**TCA cycle-related metabolites in spent culture medium of human DIPG XVII glioma cells**

Culture medium was harvested from DIPG XVII cells, a diffuse intrinsic pontine glioma line with the histone H3 K27M mutation, grown in suspension in regular glucose- and glutamine-containing medium. The medium was analysed by GC-MS for a targeted set of TCA cycle intermediates and related metabolites.

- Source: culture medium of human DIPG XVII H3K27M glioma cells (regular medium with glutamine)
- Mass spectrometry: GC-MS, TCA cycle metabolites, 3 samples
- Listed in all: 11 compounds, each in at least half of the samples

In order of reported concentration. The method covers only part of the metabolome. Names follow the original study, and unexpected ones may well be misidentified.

rank	compound
1	Lactic acid
2	Citric acid
3	Malic acid
4	Succinic acid
5	2-Oxoglutaric acid
6	cis-Aconitic acid
7	Glutamic acid
8	Fumaric acid
9	Aspartic acid
10	Isocitric acid
11	2-Hydroxyglutaric acid

Nearly all of the measured signal is lactate, which glycolytic tumour cells release into the medium. Citrate is the next most abundant compound, well ahead of the other TCA cycle acids. Compounds may derive from the medium formulation as well as from cellular export.